**Proteome of healthy mouse skeletal muscle (rows 1–310 of 2792)**

Skeletal muscle was taken from healthy, tumor-free mice as the reference tissue in a study of rhabdomyosarcoma, a childhood soft-tissue sarcoma of the muscle lineage. Proteins were digested and measured by label-free data-independent acquisition mass spectrometry.

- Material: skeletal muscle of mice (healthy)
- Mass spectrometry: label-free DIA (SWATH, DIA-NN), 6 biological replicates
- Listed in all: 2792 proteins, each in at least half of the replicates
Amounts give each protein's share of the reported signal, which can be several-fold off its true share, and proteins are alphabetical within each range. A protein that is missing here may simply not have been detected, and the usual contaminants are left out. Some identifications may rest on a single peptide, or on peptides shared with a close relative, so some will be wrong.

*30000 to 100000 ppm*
- Aldoa, Fructose-bisphosphate aldolase A
- Atp2a1, Sarcoplasmic/endoplasmic reticulum calcium ATPase 1
- Ckm, Creatine kinase M-type
- Gm10358, Glyceraldehyde-3-phosphate dehydrogenase
- Neb, Nebulin
- Pvalb, Parvalbumin alpha

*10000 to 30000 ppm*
- Ak1, Adenylate kinase isoenzyme 1
- Casq1, Calsequestrin-1
- Eno3, Beta-enolase
- Hbb-bs, Beta-globin
- Ldha, L-lactate dehydrogenase A chain
- Pgam2, Phosphoglycerate mutase 2
- Pkm, Pyruvate kinase PKM
- Pygm, Glycogen phosphorylase, muscle form
- Tpi1, Triosephosphate isomerase

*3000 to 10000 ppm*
- Acta1, Actin, alpha skeletal muscle
- Alb, Albumin
- Aldoc, Fructose-bisphosphate aldolase C
- Atp5f1a, ATP synthase F(1) complex subunit alpha, mitochondrial
- Atp5f1b, ATP synthase F(1) complex catalytic subunit beta, mitochondrial
- Bckdhb, 2-oxoisovalerate dehydrogenase subunit beta, mitochondrial
- Ca3, Carbonic anhydrase 3
- Eef1a1, Elongation factor 1-alpha 1
- Fabp3, Fatty acid-binding protein, heart
- Gpd1, Glycerol-3-phosphate dehydrogenase [NAD(+)], cytoplasmic
- Hba, Hemoglobin subunit alpha
- Ldb3, LIM domain-binding protein 3
- Mdh1, Malate dehydrogenase, cytoplasmic
- Mybpc2, Myosin-binding protein C, fast-type
- Myh4, Myosin-4
- Myl1, Myosin light chain 1/3, skeletal muscle isoform
- Myom2, Myomesin 2
- Pfkm, ATP-dependent 6-phosphofructokinase, muscle type
- Pgk1, Phosphoglycerate kinase 1
- Pgm1, Phosphoglucomutase-1
- Rtn2, Reticulon-2
- Slc25a12, Electrogenic aspartate/glutamate antiporter SLC25A12, mitochondrial
- Slc25a4, ADP/ATP translocase 1
- Srl, Sarcalumenin
- Tmem109, Voltage-gated monoatomic cation channel TMEM109
- Tnni2, Troponin I, fast skeletal muscle
- Tnnt3, Troponin T, fast skeletal muscle
- Vdac1, Non-selective voltage-gated ion channel VDAC1

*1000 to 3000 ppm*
- Aco2, Aconitate hydratase, mitochondrial
- Actn3, Alpha-actinin-3
- Agl, Glycogen debranching enzyme
- Akr1b1, Aldo-keto reductase family 1 member B1
- Ampd1, AMP deaminase 1
- Atp5f1c, ATP synthase F(1) complex subunit gamma, mitochondrial
- Atp5f1d, ATP synthase F(1) complex subunit delta, mitochondrial
- Atp5me, ATP synthase F(0) complex subunit e, mitochondrial
- Atp5pb, ATP synthase peripheral stalk subunit b, mitochondrial
- Atp5pd, ATP synthase peripheral stalk subunit d, mitochondrial
- Cacna2d1, Voltage-dependent calcium channel subunit alpha-2/delta-1
- Cfl1, Cofilin-1
- Cfl2, Cofilin-2
- Cisd1, CDGSH iron-sulfur domain-containing protein 1
- Ckmt2, Creatine kinase S-type, mitochondrial
- Cox4i1, Cytochrome c oxidase subunit 4 isoform 1, mitochondrial
- Cox5a, Cytochrome c oxidase subunit 5A, mitochondrial
- Cox6b1, Cytochrome c oxidase subunit 6B1
- Cox6c, Cytochrome c oxidase subunit 6C
- Cs, Citrate synthase, mitochondrial
- Cyb5r1, NADH-cytochrome b5 reductase 1
- Dlat, Dihydrolipoyllysine-residue acetyltransferase component of pyruvate dehydrogenase complex, mitochondrial
- Eef1a2, Elongation factor 1-alpha 2
- Fabp4, Fatty acid-binding protein, adipocyte
- Got1, Aspartate aminotransferase, cytoplasmic
- Got2, Aspartate aminotransferase, mitochondrial
- Gpi, Glucose-6-phosphate isomerase
- Gstm1, Glutathione S-transferase Mu 1
- Gstm2, Glutathione S-transferase Mu 2
- H2ax, Histone H2AX
- H2bc7/H2bc14/H2bc3/…, Histone H2B type 1-F/J/L
- Hspa5, Endoplasmic reticulum chaperone BiP
- Hspa8, Heat shock cognate 71 kDa protein
- Idh3a, Isocitrate dehydrogenase [NAD] subunit alpha, mitochondrial
- Klhl40, Kelch-like protein 40
- Mb, Myoglobin
- Mdh2, Malate dehydrogenase, mitochondrial
- Mtco2, Cytochrome c oxidase subunit 2
- Mybpc1, Myosin binding protein C, slow-type
- Myh7, Myosin-7
- Myom1, Myomesin-1
- Ndrg2, Protein NDRG2
- Ndufa4, Cytochrome c oxidase subunit NDUFA4
- Ndufs7, NADH dehydrogenase [ubiquinone] iron-sulfur protein 7, mitochondrial
- Nme1, Nucleoside diphosphate kinase A
- Park7, Parkinson disease protein 7 homolog
- Pbxip1, Pre-B-cell leukemia transcription factor-interacting protein 1
- Pdha1, Pyruvate dehydrogenase E1 component subunit alpha, somatic form, mitochondrial
- Pdhb, Pyruvate dehydrogenase E1 component subunit beta, mitochondrial
- Pdlim5, PDZ and LIM domain protein 5
- Pdlim7, PDZ and LIM domain protein 7
- Pebp1, Phosphatidylethanolamine-binding protein 1
- Pgm5, Phosphoglucomutase-like protein 5
- Prdx1, Peroxiredoxin-1
- Rps27a, Ubiquitin-ribosomal protein eS31 fusion protein
- Sar1b, Small COPII coat GTPase SAR1B
- Serpina1d, Alpha-1-antitrypsin 1-4
- Slc25a3, Solute carrier family 25 member 3
- Sod1, Superoxide dismutase [Cu-Zn]
- Sucla2, Succinate--CoA ligase [ADP-forming] subunit beta, mitochondrial
- Sypl2, Synaptophysin-like protein 2
- Tmem38a, Trimeric intracellular cation channel type A
- Tnnc2, Troponin C, skeletal muscle
- Tpm1, Tropomyosin alpha-1 chain
- Ttn, Titin
- Tuba8, Tubulin alpha-8 chain
- Ube2d3, Ubiquitin-conjugating enzyme E2 D3
- Ugp2, UTP--glucose-1-phosphate uridylyltransferase
- Uqcrc1, Cytochrome b-c1 complex subunit 1, mitochondrial
- Uqcrc2, Cytochrome b-c1 complex subunit 2, mitochondrial
- Vdac3, Non-selective voltage-gated ion channel VDAC3
- Ywhae, 14-3-3 protein epsilon
- Ywhag, 14-3-3 protein gamma

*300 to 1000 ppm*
- Acaa2, 3-ketoacyl-CoA thiolase, mitochondrial
- Acadl, Long-chain specific acyl-CoA dehydrogenase, mitochondrial
- Acadm, Medium-chain specific acyl-CoA dehydrogenase, mitochondrial
- Acadvl, Very long-chain specific acyl-CoA dehydrogenase, mitochondrial
- Acat1, Acetyl-CoA acetyltransferase, mitochondrial
- Acsl1, Long-chain-fatty-acid--CoA ligase 1
- Acyp2, Acylphosphatase-2
- Adss1, Adenylosuccinate synthetase isozyme 1
- Ahnak, AHNAK nucleoprotein (desmoyokin)
- Aldh2, Aldehyde dehydrogenase, mitochondrial
- Aldh6a1, Methylmalonate-semialdehyde/malonate-semialdehyde dehydrogenase [acylating], mitochondrial
- Ank1, Ankyrin-1
- Anxa11, Annexin A11
- Anxa6, Annexin A6
- Apoa1, Apolipoprotein A-I
- Atp1a2, Sodium/potassium-transporting ATPase subunit alpha-2
- Atp5f1e, ATP synthase F(1) complex subunit epsilon, mitochondrial
- Atp5mf, ATP synthase F(0) complex subunit f, mitochondrial
- Atp5mg, ATP synthase F(0) complex subunit g, mitochondrial
- Atp5mj, ATP synthase F(0) complex subunit j, mitochondrial
- Atp5mk, ATP synthase F(0) complex subunit k, mitochondrial
- Atp5po, ATP synthase peripheral stalk subunit OSCP, mitochondrial
- Bin1, Myc box-dependent-interacting protein 1
- Blmh, Bleomycin hydrolase
- Cacna1s, Voltage-dependent L-type calcium channel subunit alpha-1S
- Cacnb1, Voltage-dependent L-type calcium channel subunit beta-1
- Calm1/Calm2/Calm3, Calmodulin-1
- Camk2a, Calcium/calmodulin-dependent protein kinase type II subunit alpha
- Cavin1, Caveolae-associated protein 1
- Clip1, CAP-Gly domain-containing linker protein 1
- Cltb, Clathrin light chain B
- Coq9, Ubiquinone biosynthesis protein COQ9, mitochondrial
- Cox5b, Cytochrome c oxidase subunit 5B, mitochondrial
- Cox7a1, Cytochrome c oxidase subunit 7A1, mitochondrial
- Cox7c, Cytochrome c oxidase subunit 7C, mitochondrial
- Crat, Carnitine O-acetyltransferase
- Cryab, Alpha-crystallin B chain
- Cyc1, Cytochrome c1, heme protein, mitochondrial
- Cycs, Cytochrome c, somatic
- Dars1, Aspartate--tRNA ligase, cytoplasmic
- Dbi, Acyl-CoA-binding protein
- Dcn, Decorin
- Des, Desmin
- Dhrs7c, Dehydrogenase/reductase SDR family member 7C
- Dld, Dihydrolipoyl dehydrogenase, mitochondrial
- Dlst, Dihydrolipoyllysine-residue succinyltransferase component of 2-oxoglutarate dehydrogenase complex, mitochondrial
- Dysf, Dysferlin
- Echs1, Enoyl-CoA hydratase, mitochondrial
- Eef1g, Elongation factor 1-gamma
- Eef2, Elongation factor 2
- Eif5a, Eukaryotic translation initiation factor 5A-1
- Eno1, Alpha-enolase
- Eno2, Gamma-enolase
- Etfa, Electron transfer flavoprotein subunit alpha, mitochondrial
- Etfb, Electron transfer flavoprotein subunit beta
- Fh, Fumarate hydratase, mitochondrial
- Fhl1, Four and a half LIM domains protein 1
- Fitm1, Fat storage-inducing transmembrane protein 1
- Fkbp1a, Peptidyl-prolyl cis-trans isomerase FKBP1A
- Fkbp3, Peptidyl-prolyl cis-trans isomerase FKBP3
- Flnc, Filamin-C
- Gatd3, Glutamine amidotransferase-like class 1 domain-containing protein 3, mitochondrial
- Glo1, Lactoylglutathione lyase
- Gmpr, GMP reductase 1
- Gpd2, Glycerol-3-phosphate dehydrogenase, mitochondrial
- Grhpr, Glyoxylate reductase/hydroxypyruvate reductase
- Gstp1, Glutathione S-transferase P 1
- Gyg1, Glycogenin-1
- Gys1, Glycogen [starch] synthase, muscle
- H1-1, Histone H1.1
- H1-2, Histone H1.2
- H1-4, Histone H1.4
- H4c1, Histone H4
- Hadh, Hydroxyacyl-coenzyme A dehydrogenase, mitochondrial
- Hadha, Trifunctional enzyme subunit alpha, mitochondrial
- Hadhb, Trifunctional enzyme subunit beta, mitochondrial
- Hhatl, Protein-cysteine N-palmitoyltransferase HHAT-like protein
- Hint1, Adenosine 5'-monophosphoramidase HINT1
- Hsd17b8, (3R)-3-hydroxyacyl-CoA dehydrogenase
- Hsp90ab1, Heat shock protein HSP 90-beta
- Hsp90b1, Endoplasmin
- Hspb1, Heat shock protein beta-1
- Hspb6, Heat shock protein beta-6
- Hspd1, 60 kDa heat shock protein, mitochondrial
- Hspe1, 10 kDa heat shock protein, mitochondrial
- Idh2, Isocitrate dehydrogenase [NADP], mitochondrial
- Idh3b, Isocitrate dehydrogenase
- Idh3g, Isocitrate dehydrogenase [NAD] subunit gamma 1, mitochondrial
- Immt, MICOS complex subunit Mic60
- Impa1, Inositol monophosphatase 1
- Klhl41, Kelch-like protein 41
- Lgals1, Galectin-1
- Lrpprc, Leucine-rich PPR motif-containing protein, mitochondrial
- Lum, Lumican
- Macrod1, ADP-ribose glycohydrolase MACROD1
- Mdp1, Magnesium-dependent phosphatase 1
- Me1, NADP-dependent malic enzyme
- Mif, Macrophage migration inhibitory factor
- Mpc1, Mitochondrial pyruvate carrier 1
- Mpc2, Mitochondrial pyruvate carrier 2
- Mtco1, Cytochrome c oxidase subunit 1
- Mybph, Myosin-binding protein H
- Myh2, Myosin-2
- Myh8, Myosin-8
- Myh9, Myosin-9
- Mylk2, Myosin light chain kinase 2, skeletal/cardiac muscle
- Myorg, Myogenesis-regulating glycosidase
- Myot, Myotilin
- Myoz1, Myozenin-1
- Ndufa10, NADH dehydrogenase [ubiquinone] 1 alpha subcomplex subunit 10, mitochondrial
- Ndufa12, NADH dehydrogenase [ubiquinone] 1 alpha subcomplex subunit 12
- Ndufa13, NADH dehydrogenase [ubiquinone] 1 alpha subcomplex subunit 13
- Ndufa2, NADH dehydrogenase [ubiquinone] 1 alpha subcomplex subunit 2
- Ndufa6, NADH dehydrogenase [ubiquinone] 1 alpha subcomplex subunit 6
- Ndufa8, NADH dehydrogenase [ubiquinone] 1 alpha subcomplex subunit 8
- Ndufa9, NADH dehydrogenase [ubiquinone] 1 alpha subcomplex subunit 9, mitochondrial
- Ndufb10, NADH dehydrogenase [ubiquinone] 1 beta subcomplex subunit 10
- Ndufb11, NADH dehydrogenase [ubiquinone] 1 beta subcomplex subunit 11, mitochondrial
- Ndufb3, NADH dehydrogenase [ubiquinone] 1 beta subcomplex subunit 3
- Ndufb4, NADH dehydrogenase [ubiquinone] 1 beta subcomplex subunit 4
- Ndufb5, NADH dehydrogenase [ubiquinone] 1 beta subcomplex subunit 5, mitochondrial
- Ndufc2, NADH dehydrogenase [ubiquinone] 1 subunit C2
- Ndufs1, NADH-ubiquinone oxidoreductase 75 kDa subunit, mitochondrial
- Ndufs2, NADH dehydrogenase [ubiquinone] iron-sulfur protein 2, mitochondrial
- Ndufs3, NADH dehydrogenase [ubiquinone] iron-sulfur protein 3, mitochondrial
- Ndufs4, NADH dehydrogenase [ubiquinone] iron-sulfur protein 4, mitochondrial
- Ndufs5, NADH dehydrogenase [ubiquinone] iron-sulfur protein 5
- Ndufs8, NADH dehydrogenase [ubiquinone] iron-sulfur protein 8, mitochondrial
- Ndufv1, NADH dehydrogenase [ubiquinone] flavoprotein 1, mitochondrial
- Ndufv2, NADH dehydrogenase [ubiquinone] flavoprotein 2, mitochondrial
- Nipsnap2, Protein NipSnap homolog 2
- Nme2, Nucleoside diphosphate kinase B
- Obscn, Obscurin
- Ogdh, 2-oxoglutarate dehydrogenase complex component E1
- Ola1, Obg-like ATPase 1
- Padi2, Protein-arginine deiminase type-2
- Pdhx, Pyruvate dehydrogenase protein X component, mitochondrial
- Pfn2, Profilin-2
- Pgm2l1, Glucose 1,6-bisphosphate synthase
- Phka1, Phosphorylase b kinase regulatory subunit alpha, skeletal muscle isoform
- Phkb, Phosphorylase b kinase regulatory subunit beta
- Phkg1, Phosphorylase b kinase gamma catalytic chain, skeletal muscle/heart isoform
- Plec, Plectin
- Ppia, Peptidyl-prolyl cis-trans isomerase A
- Ppm1b, Protein phosphatase 1B
- Ppp1cb, Serine/threonine-protein phosphatase PP1-beta catalytic subunit
- Ppp2r1a, Serine/threonine-protein phosphatase 2A 65 kDa regulatory subunit A alpha isoform
- Prdx2, Peroxiredoxin-2
- Prdx3, Thioredoxin-dependent peroxide reductase, mitochondrial
- Prdx4, Peroxiredoxin-4
- Prdx5, Peroxiredoxin-5, mitochondrial
- Prelp, Prolargin
- Rab15, Ras-related protein Rab-15
- Rcsd1, CapZ-interacting protein
- Rps18, Small ribosomal subunit protein uS13
- Rps3a, Small ribosomal subunit protein eS1
- Rtn4, Reticulon-4
- Ryr1, Ryanodine receptor 1
- Sdha, Succinate dehydrogenase [ubiquinone] flavoprotein subunit, mitochondrial
- Sdhb, Succinate dehydrogenase [ubiquinone] iron-sulfur subunit, mitochondrial
- Selenbp1, Methanethiol oxidase
- Serpina1c, Alpha-1-antitrypsin 1-3
- Serpina1e, Alpha-1-antitrypsin 1-5
- Serpina3k, Serine protease inhibitor A3K
- Serpina3n, Serine protease inhibitor A3N
- Serpinc1, Antithrombin-III
- Sh3bgr, SH3 domain-binding glutamic acid-rich protein
- Slc25a11, Mitochondrial 2-oxoglutarate/malate carrier protein
- Smyd1, Histone-lysine N-methyltransferase Smyd1
- Snta1, Alpha-1-syntrophin
- Sod2, Superoxide dismutase [Mn], mitochondrial
- Stac3, SH3 and cysteine-rich domain-containing protein 3
- Stat5b, Signal transducer and activator of transcription 5B
- Suclg1, Succinate--CoA ligase [ADP/GDP-forming] subunit alpha, mitochondrial
- Tf, Serotransferrin
- Thbs4, Thrombospondin-4
- Tpm2, Tropomyosin beta chain
- Trap1, Heat shock protein 75 kDa, mitochondrial
- Trim72, Tripartite motif-containing protein 72
- Tuba4a, Tubulin alpha-4A chain
- Tubb4b, Tubulin beta-4B chain
- Tubb5, Tubulin beta-5 chain
- Tubb6, Tubulin beta-6 chain
- Txn, Thioredoxin
- Ube2n, Ubiquitin-conjugating enzyme E2 N
- Ube2v2, Ubiquitin-conjugating enzyme E2 variant 2
- Unc45b, Protein unc-45 homolog B
- Uqcr10, Cytochrome b-c1 complex subunit 9
- Uqcrb, Cytochrome b-c1 complex subunit 7
- Uqcrfs1, Cytochrome b-c1 complex subunit Rieske, mitochondrial
- Uqcrq, Cytochrome b-c1 complex subunit 8
- Vcp, Transitional endoplasmic reticulum ATPase
- Vdac2, Non-selective voltage-gated ion channel VDAC2
- Vim, Vimentin

Creatine kinase M, the SERCA1 calcium pump, parvalbumin and glycolytic enzymes such as aldolase A and beta-enolase rank highest, which fits a muscle dominated by fast glycolytic fibres. Hemoglobin and albumin are also prominent because the tissue holds blood.